Zinc exposure in wild-type Sinorhizobium meliloti 2011 cells

Wild-type S. meliloti 2011 cells growing in GSM medium at pH 7.0 were given 25 µM zinc sulfate for 2 h and compared with untreated cells. Zinc is an essential cofactor, but in excess it competes with other metals for binding sites and disturbs metalloenzymes. Bacteria cope by exporting it through efflux pumps and metal-transporting ATPases.

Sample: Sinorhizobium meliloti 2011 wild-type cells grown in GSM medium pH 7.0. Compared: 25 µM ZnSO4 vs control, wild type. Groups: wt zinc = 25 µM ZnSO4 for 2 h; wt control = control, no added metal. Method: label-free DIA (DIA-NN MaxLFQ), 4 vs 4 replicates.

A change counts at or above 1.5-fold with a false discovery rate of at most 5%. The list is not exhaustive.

Of 3115 proteins tested, 75 were higher and 10 lower in “wt zinc” than in “wt control”.

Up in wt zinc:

| gene | description | factor | replicates agreeing | q |
| --- | --- | --- | --- | --- |
| ibpA | Probable heat shock protein | 13× | 4/4 | 0.002 |
| R03107 | L-proline cis-4-hydroxylase | 8.6× | 4/4 | 1e-06 |
| mexF1 | Efflux pump membrane transporter | 8.6× | 4/4 | 0.0003 |
| nosL | NosL copper chaperone | 6.3× | 4/4 | 0.0001 |
| SMc04128 | Heavy metal transporting ATPase | 5.8× | 4/4 | 1e-09 |
| SMc02156 | Major antigenic peptide PEB | 5.7× | 4/4 | 3e-06 |
| SMc00814 | Hypothetical signal peptide protein | 5.4× | 4/4 | 1e-08 |
| SMc00109 | Probable transcriptional regulator | 5.2× | 4/4 | 4e-07 |
| hspC2 | HspC2 heat shock protein | 5× | 4/4 | 1e-05 |
| SMa1207 | Transcriptional regulator, CAP/Crp family | 4.7× | 4/4 | 0.0007 |
| SMa1134 | DUF305 domain-containing protein | 4.4× | 4/4 | 0.002 |
| katA | Catalase A | 4.1× | 4/4 | 4e-08 |
| SM_b21456 | Uncharacterized protein | 3.5× | 4/4 | 9e-05 |
| SMc01557 | Hypothetical signal peptide protein | 3.4× | 4/4 | 0.0007 |
| SMc00084 | Uncharacterized protein | 3.3× | 4/4 | 0.004 |
| hemA | 5-aminolevulinate synthase | 3.2× | 4/4 | 0.0003 |
| SMa1038 | Copper-containing oxidoreductase | 3.1× | 4/4 | 0.002 |
| nex18 | Nex18 Symbiotically induced conserved protein | 2.8× | 4/4 | 9e-06 |
| SMc00591 | Signal peptide protein | 2.6× | 4/4 | 2e-05 |
| SMc05008 | Hypothetical signal peptide protein | 2.5× | 4/4 | 0.005 |
| SMa1872 | Threonine dehydratase | 2.4× | 4/4 | 0.02 |
| SMa1126 | Zinc metalloprotease | 2.3× | 4/4 | 4e-05 |
| SMa1086 | CBS domain-containing protein | 2.2× | 4/4 | 0.0001 |
| SMc02283 | Copper-containing oxidoreductase signal peptide protein | 2.2× | 4/4 | 7e-05 |
| SM_b21516 | YkuD domain-containing protein | 2.1× | 4/4 | 0.0007 |
| SM_b20264 | Amino acid ABC transporter permease protein | 2.1× | 4/4 | 0.01 |
| moaA | GTP 3',8-cyclase | 2.1× | 4/4 | 0.0007 |
| dlhH | Probable carboxymethylenebutenolidase | 2× | 4/4 | 4e-06 |
| RA0666 | Uncharacterized protein RA0666 | 2× | 4/4 | 0.01 |
| SMa0633 | Uncharacterized protein | 1.9× | 4/4 | 0.0001 |
| exoN | UTP--glucose-1-phosphate uridylyltransferase | 1.9× | 4/4 | 2e-05 |
| SMc01002 | CBS domain-containing protein | 1.9× | 4/4 | 0.005 |
| SMa1131 | Metallo-beta-lactamase superfamily protein | 1.8× | 4/4 | 0.004 |
| stcD | Probable N-methylproline demethylase | 1.8× | 4/4 | 0.05 |
| azu1 | Pseudoazurin | 1.8× | 4/4 | 8e-06 |
| ku | Non-homologous end joining protein Ku | 1.8× | 4/4 | 0.0003 |
| SMc00346 | Hypothetical transmembrane protein | 1.8× | 4/4 | 0.02 |
| SMc03103 | Carbon monoxide dehydrogenase medium subunit transmembrane protein | 1.8× | 4/4 | 0.002 |
| SMc00030 | DUF5666 domain-containing protein | 1.8× | 4/4 | 0.002 |
| SM_b20710 | 3-hydroxyisobutyrate dehydrogenase | 1.7× | 4/4 | 0.005 |
| atpI | F0F1 ATP synthase, subunit I transmembrane protein | 1.7× | 4/4 | 0.02 |
| cgmA | Putative cyclic beta-1,2-glucan modification protein | 1.7× | 4/4 | 0.02 |
| SM_b20347 | Transcriptional regulator | 1.7× | 4/4 | 0.01 |
| SMc02866 | Transcriptional regulator | 1.7× | 4/4 | 0.03 |
| SMa0044 | DUF2277 domain-containing protein | 1.7× | 4/4 | 0.002 |
| SMa1082 | Spy/CpxP family protein refolding chaperone | 1.7× | 4/4 | 0.001 |
| qxtA | Quinol oxidase subunit I transmembrane protein | 1.7× | 4/4 | 0.008 |
| smoE | C6 polyol ABC transporter, periplasmic solute-binding component | 1.7× | 4/4 | 0.001 |
| adhA | Alcohol dehydrogenase | 1.7× | 4/4 | 0.02 |
| nosZ | Nitrous-oxide reductase | 1.7× | 4/4 | 4e-05 |
| SMc01242 | Signal peptide protein | 1.7× | 4/4 | 2e-05 |
| SMa1158 | UspA domain-containing protein | 1.6× | 4/4 | 0.001 |
| R01728 | UPF0758 protein R01728 | 1.6× | 4/4 | 0.05 |
| SMa0320 | Short chain alcohol dehydrogenase-related dehydrogenase | 1.6× | 4/4 | 0.02 |
| lppB | Lipoprotein | 1.6× | 4/4 | 0.0001 |
| leuC | 3-isopropylmalate dehydratase large subunit | 1.6× | 4/4 | 2e-05 |
| RA0587 | Probable phosphoketolase 2 | 1.6× | 4/4 | 0.009 |
| SMc00548 | Conserved hypothetical signal peptide protein | 1.6× | 4/4 | 0.02 |
| SMc03999 | DUF465 domain-containing protein | 1.6× | 4/4 | 0.01 |
| nuoM | Probable NADH dehydrogenase I chain M transmembrane protein | 1.5× | 4/4 | 0.02 |
| SMc01583 | Glucose/Sorbosone dehydrogenase domain-containing protein | 1.5× | 4/4 | 0.02 |
| SMa1147 | UspA domain-containing protein | 1.5× | 4/4 | 9e-05 |
| SMc04046 | CENP-V/GFA domain-containing protein | 1.5× | 4/4 | 0.02 |
| SMa1231 | UspA domain-containing protein | 1.5× | 4/4 | 0.0002 |
| rkpR OR kpsE | RkpR | 1.5× | 4/4 | 0.002 |
| flgD | Basal-body rod modification protein FlgD | 1.5× | 4/4 | 0.04 |

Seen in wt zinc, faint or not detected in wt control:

| gene | protein | replicates detected |
| --- | --- | --- |
| mexE1 | Multidrug efflux system transmembrane protein | 4/4 |
| SMc01788 | Signal peptide protein | 4/4 |
| napA | Periplasmic nitrate reductase | 4/4 |
| cah | Carbonic anhydrase | 4/4 |
| fixG | Nitrogen fixation protein FixG | 4/4 |
| SMc02769 | Conserved hypothetical transmembrane protein | 4/4 |
| degP4 | DegP4 protease like protein | 4/4 |
| SM_b21440 | DUF4168 domain-containing protein | 4/4 |
| exoA | Succinoglycan biosynthesis protein ExoA | 4/4 |

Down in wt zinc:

| gene | protein name | factor | replicates agreeing | q |
| --- | --- | --- | --- | --- |
| SMc00821 | DUF1127 domain-containing protein | 3.4× | 4/4 | 0.004 |
| SMc03773 | Acetyltransferase | 3× | 4/4 | 0.0002 |
| exsC | 6-carboxy-5,6,7,8-tetrahydropterin synthase | 2.4× | 4/4 | 0.004 |
| SMc01769 | Murein L,D-transpeptidase | 2.3× | 4/4 | 3e-07 |
| SMc03774 | Acetyltransferase | 2.3× | 4/4 | 0.005 |
| SMc01658 | Ferric iron reductase | 1.9× | 4/4 | 0.002 |
| SMc01516 | DUF2325 domain-containing protein | 1.8× | 4/4 | 0.03 |
| SMa1746 | ABC transporter, periplasmic solute-binding protein | 1.6× | 4/4 | 5e-05 |

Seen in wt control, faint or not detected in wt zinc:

| symbol | description | replicates detected |
| --- | --- | --- |
| SM_b20348 | Semialdehyde dehydrogenase | 4/4 |
| SMc04164 | DUF1127 domain-containing protein | 4/4 |

The heavy-metal-transporting ATPase SMc04128 and the MexE1/MexF1 multidrug efflux system increase. So do catalase KatA and the small heat shock proteins IbpA and HspC2, which are consistent with oxidative and protein stress. Several of these proteins also respond to copper, reflecting overlapping metal-stress pathways.